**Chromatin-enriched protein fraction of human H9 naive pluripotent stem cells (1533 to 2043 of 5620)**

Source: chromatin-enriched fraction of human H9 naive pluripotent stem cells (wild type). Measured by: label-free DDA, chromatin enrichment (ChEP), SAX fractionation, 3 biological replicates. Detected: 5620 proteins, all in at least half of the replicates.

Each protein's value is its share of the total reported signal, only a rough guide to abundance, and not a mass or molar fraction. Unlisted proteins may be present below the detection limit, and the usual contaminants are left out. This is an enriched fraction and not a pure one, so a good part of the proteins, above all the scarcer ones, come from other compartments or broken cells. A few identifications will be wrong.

WASHC3: 100 ppm, annotated in: early endosome; SNRPA: 100 ppm, annotated in: nucleus; TFIP11: 100 ppm, annotated in: cytoplasm and nucleus; PBDC1: 100 ppm; SAMD1: 100 ppm, annotated in: nucleus and chromosome; SMARCA2: 100 ppm, annotated in: nucleus; RAB14: 100 ppm, annotated in: recycling endosome and early endosome membrane; TRIP10: 100 ppm, annotated in: cytoplasm and cytoskeleton; GET4: 100 ppm, annotated in: cytoplasm and cytosol; LSM14A: 100 ppm, annotated in: cytoplasm and p-body.
ENY2: 100 ppm, annotated in: nucleus and nucleoplasm; SEC23A: 100 ppm, annotated in: cytoplasmic vesicle and copii-coated vesicle membrane; CDK2: 100 ppm, annotated in: cytoplasm and cytoskeleton; RRP15: 100 ppm; NOP10: 100 ppm, annotated in: nucleus and nucleolus; RPLP1: 100 ppm, seen in 2 of 3; IWS1: 100 ppm, annotated in: nucleus; CCNK: 100 ppm, annotated in: nucleus; EPB41L2: 100 ppm, annotated in: cytoplasm and cytoskeleton; ILKAP: 100 ppm, annotated in: cytoplasm.
EHMT2: 100 ppm, annotated in: nucleus and chromosome; RBM19: 100 ppm, annotated in: nucleus and nucleolus; NUP42: 100 ppm, annotated in: nucleus and nuclear pore complex; HMG20A: 100 ppm, annotated in: nucleus; CDKN2AIPNL: 100 ppm; SSR1: 100 ppm, annotated in: endoplasmic reticulum; YTHDC2: 100 ppm, annotated in: cytoplasm and perinuclear region; CBS: 100 ppm, annotated in: cytoplasm and nucleus; EIF2A: 100 ppm; ZPR1: 100 ppm, annotated in: nucleus and nucleolus.
PSMB2: 99 ppm, annotated in: cytoplasm and nucleus; PGP: 99 ppm; UACA: 99 ppm, annotated in: nucleus and cytoplasm; PRC1: 99 ppm, annotated in: nucleus and cytoplasm; ZC3H15: 99 ppm, annotated in: cytoplasm and nucleus; NCOA6: 99 ppm, annotated in: nucleus; PCYT1A: 99 ppm, annotated in: cytoplasm and cytosol; CDC42: 99 ppm, annotated in: cell membrane and cytoplasm; SGTA: 99 ppm, annotated in: cytoplasm and nucleus; TXNL4A: 99 ppm, annotated in: nucleus.
MSH3: 99 ppm; TRIM33: 98 ppm, annotated in: nucleus; ARMC6: 98 ppm; RPL19: 98 ppm, annotated in: cytoplasm; PAIP1: 98 ppm, annotated in: cytoplasm; PTGR1: 98 ppm, annotated in: cytoplasm; STT3B: 98 ppm, annotated in: endoplasmic reticulum; SMAD4: 98 ppm, annotated in: cytoplasm and nucleus; GBF1: 98 ppm, annotated in: Golgi and endoplasmic reticulum; PFKM: 98 ppm, annotated in: cytoplasm.
ANXA7: 97 ppm; TLN2: 97 ppm, annotated in: cytoplasm and cell junction; FANCD2: 97 ppm, annotated in: nucleus; FGD4: 97 ppm, annotated in: cytoplasm and cytoskeleton; RPLP2: 97 ppm; CAPZA2: 97 ppm; OGDH: 97 ppm, annotated in: mitochondrion and nucleus; PSME2: 97 ppm; GTF2H4: 97 ppm, annotated in: nucleus; FANCI: 96 ppm, annotated in: nucleus and cytoplasm.
LSM2: 96 ppm, annotated in: nucleus; cDNA FLJ13963 fis, clone Y79AA1001299, highly similar to Homo sapiens integrase interactor 1b protein (INI1B) (G5E975): 96 ppm; CCDC117: 96 ppm, annotated in: cytoplasm and cytoskeleton; SBNO1: 96 ppm, annotated in: nucleus; HOOK3: 96 ppm, annotated in: cytoplasm and cytoskeleton; NACA: 96 ppm, annotated in: cytoplasm and nucleus; GTF2F2: 96 ppm, annotated in: nucleus; POLR1C: 96 ppm, annotated in: nucleus and nucleolus; PSAT1: 95 ppm; NAF1: 95 ppm, annotated in: cytoplasm and nucleus.
ATP5PD: 95 ppm, annotated in: mitochondrion; MND1: 95 ppm, annotated in: nucleus; DDX56: 95 ppm, annotated in: nucleus and nucleolus; BYSL: 95 ppm, annotated in: cytoplasm and nucleus; NOMO1: 95 ppm, annotated in: endoplasmic reticulum; ABT1: 95 ppm, annotated in: nucleus and nucleolus; BUD31: 95 ppm, annotated in: nucleus; ESD: 95 ppm, annotated in: cytoplasm and cytoplasmic vesicle; ZMYM3: 95 ppm, annotated in: nucleus; NIPBL: 95 ppm, annotated in: nucleus and chromosome.
CWC15: 95 ppm, annotated in: nucleus; SCAF11: 95 ppm, annotated in: nucleus; NOSIP: 94 ppm, annotated in: cytoplasm and nucleus; EPB41L5: 94 ppm, annotated in: cytoplasm and cell junction; AP1S1: 94 ppm, annotated in: Golgi and cytoplasmic vesicle membrane; ATAD3A: 94 ppm, annotated in: mitochondrion; NCAPH: 94 ppm, annotated in: nucleus and cytoplasm; ANAPC1: 94 ppm; ADD1: 94 ppm, annotated in: cytoplasm and cytoskeleton; BPTF: 94 ppm, annotated in: cytoplasm and nucleus.
CRABP2: 94 ppm, annotated in: cytoplasm and endoplasmic reticulum; MASTL: 94 ppm, annotated in: cytoplasm and cytoskeleton; DHX16: 94 ppm, annotated in: nucleus and nucleoplasm; UBE4B: 94 ppm, annotated in: cytoplasm and nucleus; GSTM4: 94 ppm, annotated in: cytoplasm; PSME3IP1: 94 ppm, annotated in: nucleus; SCRN1: 94 ppm, annotated in: cytoplasm; NOL7: 94 ppm, annotated in: nucleus and nucleolus; WDR46: 94 ppm, annotated in: nucleus and nucleolus; KIF14: 94 ppm, annotated in: nucleus and cytoplasm.
SACM1L: 94 ppm, annotated in: endoplasmic reticulum and Golgi; ERC1: 93 ppm, annotated in: cytoplasm and cytoskeleton; UPF3B: 93 ppm, annotated in: nucleus and cytoplasm; RPL18A: 93 ppm, annotated in: cytoplasm; POP1: 93 ppm, annotated in: nucleus and nucleolus; ELP3: 93 ppm, annotated in: cytoplasm and nucleus; DPF2: 93 ppm, annotated in: nucleus and cytoplasm; AACS: 93 ppm, annotated in: cytoplasm and cytosol; THOC1: 93 ppm, annotated in: nucleus and nucleoplasm; GOLGB1: 93 ppm, annotated in: Golgi.
ASRGL1: 93 ppm, annotated in: cytoplasm; TPX2: 93 ppm, annotated in: nucleus and cytoplasm; PDCL3: 93 ppm, annotated in: cytoplasm and perinuclear region; RPRD2: 93 ppm; ESYT1: 93 ppm, annotated in: endoplasmic reticulum and cell membrane; XAB2: 92 ppm, annotated in: nucleus; NUDT4B: 92 ppm, annotated in: cytoplasm; GOT2: 92 ppm, annotated in: mitochondrion and cell membrane; CAPN1: 92 ppm, annotated in: cytoplasm and cell membrane; PDCD2L: 92 ppm.
NUP37: 92 ppm, annotated in: chromosome and centromere; EMC1: 92 ppm, annotated in: endoplasmic reticulum; UBA6: 92 ppm; Cofactor required for Sp1 transcriptional activation subunit 6 (A0A1W2PRB8): 92 ppm; MED27: 92 ppm, annotated in: nucleus; DNMT1: 92 ppm, annotated in: nucleus; USP9X: 92 ppm, annotated in: cytoplasm and cytosol; GIGYF2: 92 ppm; UBE2G1: 91 ppm; MORC3: 91 ppm, annotated in: nucleus and nucleoplasm.
NID1: 91 ppm, annotated in: secreted and extracellular space; CELF1: 91 ppm, annotated in: nucleus and cytoplasm; TRRAP: 91 ppm; ATP5F1C: 91 ppm, annotated in: mitochondrion; ATRX: 91 ppm; MORF4L2: 91 ppm, annotated in: nucleus; MTOR: 91 ppm, annotated in: lysosome and endoplasmic reticulum; LRPAP1: 91 ppm, annotated in: rough endoplasmic reticulum lumen and endoplasmic reticulum; H2AC6: 91 ppm, annotated in: nucleus and chromosome; UBE2C: 91 ppm.
UBFD1: 91 ppm; COG7: 91 ppm, annotated in: Golgi; WASHC2A: 91 ppm, annotated in: early endosome membrane and cell membrane; SDHA: 91 ppm, annotated in: mitochondrion; BRD2: 91 ppm, annotated in: nucleus and chromosome; EXOSC3: 91 ppm, annotated in: cytoplasm and nucleus; NLE1: 91 ppm, annotated in: nucleus and nucleolus; SMARCC2: 91 ppm, annotated in: nucleus; CUL2: 91 ppm, annotated in: nucleus; SPCS2: 90 ppm, annotated in: endoplasmic reticulum.
PSMD8: 90 ppm; TIPRL: 90 ppm, annotated in: cytoplasm; TFCP2: 90 ppm, annotated in: nucleus; RNF114: 90 ppm, annotated in: cytoplasm and nucleus; EP300: 90 ppm, annotated in: cytoplasm and nucleus; STX18: 90 ppm, annotated in: endoplasmic reticulum and Golgi; SPTLC1: 90 ppm, annotated in: endoplasmic reticulum; GET3: 90 ppm, annotated in: cytoplasm and endoplasmic reticulum; RBBP5: 90 ppm, annotated in: nucleus; TBC1D5: 90 ppm, annotated in: endosome membrane and cytoplasmic vesicle.
PHF5A: 90 ppm, annotated in: nucleus; GPKOW: 90 ppm, annotated in: nucleus; DCP1B: 90 ppm, annotated in: cytoplasm and nucleus; RBBP6: 90 ppm, annotated in: nucleus and nucleolus; MAP1S: 90 ppm, annotated in: nucleus and cytoplasm; AKR7A2: 89 ppm, annotated in: mitochondrion and Golgi; POLE2: 89 ppm, annotated in: nucleus; TWF2: 89 ppm, annotated in: cytoplasm and cytoskeleton; PMS2: 89 ppm, annotated in: nucleus; DSCC1: 89 ppm, annotated in: nucleus.
FAM162A: 89 ppm, annotated in: mitochondrion; AP1M2: 89 ppm, annotated in: Golgi and cytoplasmic vesicle; RAB5B: 89 ppm, seen in 2 of 3, annotated in: cell membrane and early endosome membrane; PHAX: 89 ppm, annotated in: nucleus and nucleoplasm; PRDM14: 89 ppm, annotated in: nucleus; USP36: 89 ppm, annotated in: nucleus and nucleolus; BRD3: 89 ppm, annotated in: nucleus and chromosome; STAM: 88 ppm, annotated in: cytoplasm and early endosome membrane; UBR5: 88 ppm, annotated in: nucleus and cytoplasm; CDK5: 88 ppm, annotated in: cytoplasm and nucleus.
RRBP1: 88 ppm, annotated in: endoplasmic reticulum; MLEC: 88 ppm, annotated in: endoplasmic reticulum; AP3D1: 88 ppm, annotated in: cytoplasm and Golgi; POLR1F: 88 ppm, annotated in: nucleus and nucleolus; PSMF1: 88 ppm, annotated in: cytoplasm and endoplasmic reticulum; SNAP23: 88 ppm, annotated in: cell membrane and synapse; FNBP1L: 88 ppm, annotated in: cytoplasm and cytoskeleton; RPAP3: 88 ppm; BLM: 87 ppm, annotated in: nucleus; SPOUT1: 87 ppm, annotated in: cytoplasm and cytoskeleton.
NVL: 87 ppm, annotated in: nucleus and nucleoplasm; MYG1: 87 ppm, annotated in: nucleus and nucleoplasm; LEO1: 87 ppm, annotated in: nucleus; SNX5: 87 ppm, annotated in: endosome and early endosome; SUGP1: 87 ppm, annotated in: nucleus; ZMYM2: 87 ppm, annotated in: nucleus; MED1: 87 ppm, annotated in: nucleus; MTA2: 87 ppm, annotated in: nucleus; VAC14: 86 ppm, annotated in: endosome membrane and microsome membrane; BAIAP2L1: 86 ppm, annotated in: cytoplasm and cytoskeleton.
WASHC4: 86 ppm, annotated in: early endosome; LSM14B: 86 ppm, annotated in: cytoplasm and cytoplasmic ribonucleoprotein granule; DHX29: 86 ppm, annotated in: cytoplasm; GRHPR: 86 ppm; TES: 86 ppm, annotated in: cytoplasm and cell junction; CDC123: 86 ppm, annotated in: cytoplasm; HLTF: 86 ppm, annotated in: cytoplasm and nucleus; SLC4A1AP: 86 ppm, annotated in: nucleus and cytoplasm; POLR1B: 86 ppm, annotated in: nucleus and nucleolus; GDI1: 86 ppm, annotated in: cytoplasm and Golgi.
ZNF217: 86 ppm, annotated in: nucleus; COPS2: 86 ppm, annotated in: cytoplasm and nucleus; MED4: 86 ppm, annotated in: nucleus; CDK7: 85 ppm, annotated in: nucleus and cytoplasm; ANK3: 85 ppm, annotated in: cytoplasm and cytoskeleton; DPM1: 85 ppm, annotated in: endoplasmic reticulum; RAPGEF6: 85 ppm, annotated in: cytoplasm and cell membrane; TMEM209: 85 ppm, annotated in: membrane and nucleus; RPS15A: 85 ppm, annotated in: cytoplasm and nucleus; DBT: 85 ppm, annotated in: mitochondrion.
KTI12: 85 ppm; VASP: 85 ppm, annotated in: cytoplasm and cytoskeleton; DHX8: 85 ppm, annotated in: nucleus; MYADM: 85 ppm, annotated in: membrane; DRG2: 85 ppm, annotated in: nucleus and cytoplasm; LOC102724023: 85 ppm; NR2C1: 85 ppm, annotated in: nucleus and pml body; ZMYND8: 84 ppm; WASHC5: 84 ppm, annotated in: cytoplasm and cytosol; CCS: 84 ppm, annotated in: cytoplasm.
PCGF6: 84 ppm, annotated in: nucleus; UTP6: 84 ppm, annotated in: nucleus and nucleolus; LRRC41: 84 ppm; CERT1: 84 ppm, annotated in: cytoplasm and Golgi; CCDC12: 84 ppm; SH3GL1: 84 ppm, annotated in: cytoplasm and early endosome membrane; INTS14: 84 ppm, annotated in: nucleus; TRAPPC4: 84 ppm, annotated in: postsynaptic cell membrane and Golgi; COPS6: 84 ppm, annotated in: nucleus and cytoplasm; STMN2: 84 ppm, annotated in: cytoplasm and perinuclear region.
DDX43: 83 ppm; PAXBP1: 83 ppm, annotated in: nucleus; ARMH3: 83 ppm, annotated in: Golgi and cytoplasm; METTL16: 83 ppm, annotated in: nucleus and cytoplasm; STK35: 83 ppm, annotated in: nucleus and nucleolus; RIMOC1: 83 ppm, annotated in: cytoplasm and cytosol; GNAI3: 83 ppm, annotated in: cytoplasm and cell membrane; KIF11: 83 ppm, annotated in: cytoplasm and cytoskeleton; CNOT10: 83 ppm, annotated in: cytoplasm and nucleus; LEMD3: 83 ppm, annotated in: nucleus.
PNO1: 82 ppm, annotated in: nucleus and nucleolus; HTT: 82 ppm, annotated in: cytoplasm and nucleus; C2orf49: 82 ppm, annotated in: nucleus; TRIM24: 82 ppm, annotated in: nucleus and cytoplasm; TRNT1: 82 ppm, annotated in: mitochondrion and cytoplasm; FTH1: 82 ppm, annotated in: cytoplasm and lysosome; MCMBP: 82 ppm; RPL8: 82 ppm, annotated in: cytoplasm; PSMD9: 82 ppm; TPP2: 82 ppm, annotated in: cytoplasm and nucleus.
NCOR1: 82 ppm, annotated in: nucleus; SAMM50: 82 ppm, annotated in: mitochondrion and cytoplasm; SLIRP: 82 ppm, annotated in: mitochondrion and nucleus; SRM: 82 ppm; CDC40: 82 ppm, annotated in: nucleus; RANBP3: 82 ppm, annotated in: cytoplasm and nucleus; TIMM13: 82 ppm, annotated in: mitochondrion; KIF5C: 81 ppm, annotated in: cytoplasm and cytoskeleton; POLB: 81 ppm, annotated in: nucleus and cytoplasm; URB2: 81 ppm, annotated in: nucleus and nucleolus.
SGPL1: 81 ppm, annotated in: endoplasmic reticulum; PPP5C: 81 ppm, annotated in: nucleus and cytoplasm; DPH2: 81 ppm; MYO5A: 81 ppm; MSMO1: 81 ppm, annotated in: endoplasmic reticulum; PPP4R2: 81 ppm, annotated in: cytoplasm and cytoskeleton; GINS4: 81 ppm, annotated in: nucleus and chromosome; FAU: 81 ppm, annotated in: cytoplasm and nucleus; DRAP1: 81 ppm, annotated in: nucleus; DPYSL2: 81 ppm, annotated in: cytoplasm and cytosol.
VPS4A: 81 ppm, annotated in: late endosome membrane and midbody; NDUFS1: 81 ppm, annotated in: mitochondrion; HERC2: 81 ppm, annotated in: cytoplasm and cytoskeleton; MFF: 81 ppm, annotated in: mitochondrion and peroxisome; KCMF1: 80 ppm, annotated in: cytoplasm and late endosome; ARF6: 80 ppm, annotated in: cytoplasm and cytosol; CECR2: 80 ppm, annotated in: nucleus; cDNA FLJ58476, highly similar to Poly(rC)-binding protein 2 (B4DLC0): 80 ppm, seen in 2 of 3; CSNK1E: 80 ppm, annotated in: cytoplasm and nucleus; ELOVL5: 80 ppm, annotated in: endoplasmic reticulum and cell projection.
RRM2: 80 ppm, annotated in: cytoplasm and nucleus; GPS1: 80 ppm, annotated in: cytoplasm and nucleus; DAXX: 80 ppm, annotated in: cytoplasm and nucleus; MAPK14: 80 ppm, annotated in: cytoplasm and nucleus; CHD1: 80 ppm, annotated in: nucleus and cytoplasm; SECISBP2: 80 ppm, annotated in: nucleus and mitochondrion; PATL1: 79 ppm, annotated in: cytoplasm and p-body; PWP1: 79 ppm, annotated in: nucleus and nucleolus; RBM17: 79 ppm, annotated in: nucleus; PRMT3: 79 ppm, annotated in: cytoplasm and cytosol.
TMOD3: 79 ppm, annotated in: cytoplasm and cytoskeleton; TPD52: 79 ppm; PPP1R7: 79 ppm, annotated in: nucleus; DOCK11: 79 ppm; LARP1: 79 ppm, annotated in: cytoplasm and cytoplasmic granule; ING3: 79 ppm, annotated in: nucleus; CYP51A1: 79 ppm, annotated in: endoplasmic reticulum and microsome membrane; TMED2: 78 ppm, annotated in: cytoplasmic vesicle membrane and cytoplasmic vesicle; BIRC6: 78 ppm, annotated in: Golgi and endosome; RNF20: 78 ppm, annotated in: nucleus.
RREB1: 78 ppm, annotated in: nucleus; SURF4: 78 ppm, annotated in: endoplasmic reticulum and Golgi; GATAD2A: 78 ppm, annotated in: nucleus and chromosome; SH3BP4: 78 ppm, annotated in: membrane and clathrin-coated pit; NOB1: 78 ppm, annotated in: nucleus; DDX51: 78 ppm, annotated in: nucleus and nucleolus; EDC3: 78 ppm, annotated in: cytoplasm and p-body; RBMXL1: 78 ppm, annotated in: nucleus; CHMP4A: 78 ppm, annotated in: cytoplasmic vesicle membrane and late endosome membrane; SNX8: 78 ppm, annotated in: early endosome membrane.
PRPF38B: 78 ppm, annotated in: nucleus; LCMT1: 77 ppm; EPS15L1: 77 ppm, annotated in: cell membrane and nucleus; AFG3L2: 77 ppm, annotated in: mitochondrion; TASOR: 77 ppm, annotated in: nucleus and chromosome; SMARCD2: 77 ppm, annotated in: nucleus; ARL2: 77 ppm, annotated in: mitochondrion and cytoplasm; SPC24: 77 ppm, annotated in: nucleus and chromosome; RPP30: 77 ppm, annotated in: nucleus and nucleolus; DSG2: 77 ppm, annotated in: cell membrane and cell junction.
ARFIP1: 77 ppm, annotated in: Golgi; PAXIP1: 77 ppm, annotated in: nucleus and chromosome; UPF2: 77 ppm, annotated in: cytoplasm and perinuclear region; QPRT: 77 ppm; RBM45: 77 ppm, annotated in: cytoplasm and nucleus; TTC1: 77 ppm; STAT3: 77 ppm, annotated in: cytoplasm and nucleus; GEMIN4: 76 ppm; EIF2B4: 76 ppm, annotated in: cytoplasm and cytosol; DCTN3: 76 ppm, annotated in: cytoplasm and cytoskeleton.
RAB21: 76 ppm, annotated in: endoplasmic reticulum and Golgi; ASCC3: 76 ppm, annotated in: nucleus and cytoplasm; TRIO: 76 ppm, annotated in: cytoplasm and cell projection; RPE: 76 ppm; COG2: 76 ppm, annotated in: Golgi; GEMIN5: 76 ppm, annotated in: nucleus and nucleoplasm; PRRC2B: 76 ppm; FKBP5: 76 ppm, annotated in: cytoplasm and nucleus; HPF1: 76 ppm, annotated in: chromosome and nucleus; CHTF18: 76 ppm, annotated in: nucleus.
TRAPPC13: 76 ppm; TK1: 76 ppm, annotated in: cytoplasm; THOP1: 76 ppm, annotated in: cytoplasm; ERCC2: 76 ppm, annotated in: nucleus and cytoplasm; PRPF18: 76 ppm, annotated in: nucleus; MTX2: 76 ppm, annotated in: mitochondrion; ACAA2: 75 ppm, annotated in: mitochondrion; UBA3: 75 ppm; PMPCA: 75 ppm, annotated in: mitochondrion; NUP58: 75 ppm, annotated in: nucleus and nuclear pore complex.
VPS35L: 75 ppm, annotated in: membrane and endosome; HGS: 75 ppm, annotated in: cytoplasm and early endosome membrane; TAF6: 75 ppm, annotated in: nucleus; FAF1: 75 ppm, annotated in: nucleus; REXO4: 75 ppm, annotated in: nucleus and nucleolus; EIF3J: 75 ppm, annotated in: cytoplasm; ESRP2: 75 ppm, annotated in: nucleus; CHCHD2/CHCHD2P9: 75 ppm, annotated in: nucleus and mitochondrion; PUM1: 75 ppm; SULT1A3/SULT1A4: 75 ppm, annotated in: cytoplasm.
HEATR5A: 75 ppm; CTR9: 75 ppm, annotated in: nucleus; POR: 75 ppm, annotated in: endoplasmic reticulum; TXLNG: 75 ppm, annotated in: nucleus and cytoplasm; PIP4K2C: 75 ppm, annotated in: endoplasmic reticulum and cytoplasm; RPS10/RPS10P5: 74 ppm, annotated in: cytoplasm and nucleus; XPO4: 74 ppm, annotated in: cytoplasm and nucleus; SEC22B: 74 ppm, annotated in: endoplasmic reticulum and Golgi; NSA2: 74 ppm, annotated in: nucleus and nucleolus; ZFC3H1: 74 ppm, annotated in: nucleus.
DCAF7: 74 ppm, annotated in: cytoplasm and nucleus; KDM4B: 74 ppm, annotated in: nucleus; HDHD5: 74 ppm; RRAS2: 74 ppm, annotated in: cell membrane and Golgi; SPR: 74 ppm, annotated in: cytoplasm; RBM34: 74 ppm, annotated in: nucleus and nucleolus; TBL1XR1: 74 ppm, annotated in: nucleus; MYO6: 74 ppm, annotated in: Golgi and nucleus; IGF2BP2: 74 ppm, annotated in: nucleus and cytoplasm; CGNL1: 74 ppm, annotated in: cell junction and tight junction.
MED15: 73 ppm, annotated in: cytoplasm and nucleus; SMYD3: 73 ppm, annotated in: cytoplasm and nucleus; NUP43: 73 ppm, annotated in: chromosome and centromere; CAT: 73 ppm, annotated in: peroxisome; AASDHPPT: 73 ppm, annotated in: cytoplasm and cytosol; NUMB: 73 ppm, annotated in: cell membrane and endosome membrane; RNF113A: 73 ppm, annotated in: nucleus; PTPA: 73 ppm, annotated in: cytoplasm and nucleus; ELOA: 73 ppm, annotated in: nucleus; PFDN6: 73 ppm.
ARFGAP1: 73 ppm, annotated in: cytoplasm and Golgi; VPS16: 73 ppm, annotated in: late endosome membrane and lysosome; MORC2: 73 ppm, annotated in: nucleus and cytoplasm; ARAP1: 73 ppm, annotated in: cytoplasm and Golgi; DBNL: 73 ppm, annotated in: cytoplasm and cytoskeleton; ACSS2: 73 ppm, annotated in: cytoplasm and cytosol; TOMM34: 73 ppm, annotated in: cytoplasm and mitochondrion; PSME4: 73 ppm, annotated in: cytoplasm and cytosol; RTF2: 73 ppm, annotated in: chromosome; BRAT1: 73 ppm, annotated in: nucleus and cytoplasm.
PRPSAP2: 73 ppm; LPCAT1: 72 ppm, annotated in: endoplasmic reticulum and Golgi; ARFGAP2: 72 ppm, annotated in: cytoplasm and Golgi; UFL1: 72 ppm, annotated in: endoplasmic reticulum and cytoplasm; FADD: 72 ppm, annotated in: cytoplasm; CEP170: 72 ppm, annotated in: cytoplasm and cytoskeleton; MRPS31: 72 ppm, annotated in: mitochondrion; AFG2A: 72 ppm, annotated in: cytoplasm and mitochondrion; HASPIN: 72 ppm, annotated in: nucleus and chromosome; PTGR2: 72 ppm, annotated in: cytoplasm.
MRI1: 72 ppm, annotated in: nucleus and cytoplasm; WDR33: 72 ppm, annotated in: nucleus; TTI1: 72 ppm, annotated in: cytoplasm; GNL1: 72 ppm; ARPC3: 72 ppm, annotated in: cytoplasm and cytoskeleton; BAG5: 72 ppm; USP19: 72 ppm, annotated in: endoplasmic reticulum; NUDT16L1: 71 ppm, annotated in: nucleus; OSBP: 71 ppm, annotated in: cytoplasm and cytosol; DDT/DDTL: 71 ppm, annotated in: cytoplasm.
CLASP2: 71 ppm; EHD1: 71 ppm, annotated in: recycling endosome membrane and early endosome membrane; PDHX: 71 ppm, annotated in: mitochondrion; EML4: 71 ppm, annotated in: cytoplasm and cytoskeleton; COG3: 71 ppm, annotated in: Golgi; DMAP1: 71 ppm, annotated in: nucleus and cytoplasm; SUPT7L: 71 ppm, annotated in: nucleus; ITPA: 71 ppm, annotated in: cytoplasm; NECAP2: 71 ppm, annotated in: cytoplasmic vesicle and clathrin-coated vesicle membrane; EXOSC4: 71 ppm, annotated in: cytoplasm and nucleus.
EXOSC6: 71 ppm, annotated in: cytoplasm and nucleus; TOR1AIP1: 71 ppm, annotated in: nucleus; PRRC2C: 71 ppm, annotated in: cytoplasm and stress granule; ATL3: 71 ppm, annotated in: endoplasmic reticulum; PKP2: 70 ppm, annotated in: nucleus and cell junction; PPP1R14A: 70 ppm, annotated in: cytoplasm; RPL36: 70 ppm, annotated in: cytoplasm and cytosol; GOLGA3: 70 ppm, annotated in: cytoplasm and Golgi; RTCA: 70 ppm, annotated in: nucleus and nucleoplasm; SYAP1: 70 ppm, annotated in: cytoplasm and perinuclear region.
RAP2B: 70 ppm, annotated in: recycling endosome membrane; RPS15: 70 ppm, annotated in: cytoplasm; MMTAG2: 70 ppm; ATP1B3: 70 ppm, annotated in: apical cell membrane and basolateral cell membrane; ERI1: 70 ppm, annotated in: cytoplasm and nucleus; COPS7B: 70 ppm, annotated in: cytoplasm and nucleus; C9orf78: 70 ppm, annotated in: nucleus and chromosome; KIF4A: 70 ppm, annotated in: nucleus and cytoplasm; RO60: 70 ppm, annotated in: cytoplasm; AIFM1: 70 ppm, annotated in: mitochondrion and cytoplasm.
HS1BP3: 70 ppm; CASP6: 70 ppm, annotated in: cytoplasm and nucleus; CDK9: 70 ppm, annotated in: nucleus and cytoplasm; ABHD12: 69 ppm, annotated in: endoplasmic reticulum; PDAP1: 69 ppm; BRAP: 69 ppm, annotated in: cytoplasm; VAPA: 69 ppm, annotated in: endoplasmic reticulum and cell membrane; ZNRD2: 69 ppm, annotated in: cytoplasm; INTS4: 69 ppm, annotated in: nucleus and cytoplasm; CD2BP2: 69 ppm, annotated in: cytoplasm and nucleus.
KIF22: 69 ppm, annotated in: nucleus and cytoplasm; TMED9: 69 ppm, annotated in: endoplasmic reticulum and Golgi; SIRT1: 69 ppm, annotated in: nucleus and pml body; DLG3: 69 ppm; PACSIN3: 69 ppm, annotated in: cytoplasm and cell membrane; NDUFAB1: 69 ppm, annotated in: mitochondrion; CKAP4: 69 ppm, annotated in: endoplasmic reticulum and cell membrane; WDR44: 69 ppm, annotated in: cytoplasm and cytosol; HSF1: 69 ppm, annotated in: nucleus and cytoplasm; HSPBP1: 69 ppm.
MACF1: 69 ppm; NCAPD3: 69 ppm, annotated in: nucleus; CNOT2: 69 ppm, annotated in: cytoplasm and nucleus; NCKAP1: 69 ppm, annotated in: cell membrane and cell projection; PALS2: 69 ppm, annotated in: membrane; FDFT1: 69 ppm, annotated in: endoplasmic reticulum; MED24: 69 ppm, annotated in: nucleus; IMPA2: 69 ppm, annotated in: cytoplasm; TRAF4: 69 ppm, annotated in: cytoplasm and nucleus; NOL8: 68 ppm, annotated in: nucleus and nucleolus.
TSFM: 68 ppm, annotated in: mitochondrion; UCHL5: 68 ppm, annotated in: cytoplasm and nucleus; CAPNS1: 68 ppm, annotated in: cytoplasm and cell membrane; TUBG1/TUBG2: 68 ppm, annotated in: cytoplasm and cytoskeleton; STEEP1: 68 ppm, annotated in: cytoplasm and endoplasmic reticulum; METTL1: 68 ppm, annotated in: nucleus; RPS27L: 68 ppm; ZCCHC9: 68 ppm, annotated in: nucleus and nucleolus; MED14: 68 ppm, annotated in: nucleus; PSMG2: 68 ppm, annotated in: nucleus.
CLK1: 68 ppm, annotated in: nucleus; ACAT1: 68 ppm, annotated in: mitochondrion; RPL26L1: 68 ppm; DNAAF5: 68 ppm, annotated in: cytoplasm and dynein axonemal particle; GALM: 68 ppm, annotated in: cytoplasm; BLVRB: 67 ppm, annotated in: cytoplasm; APOE: 67 ppm, annotated in: secreted and extracellular space; CGAS: 67 ppm, annotated in: nucleus and chromosome; SCYL1: 67 ppm, annotated in: cytoplasm and cytoskeleton; COX4I1: 67 ppm, annotated in: mitochondrion.
GMEB1: 67 ppm, annotated in: nucleus and cytoplasm.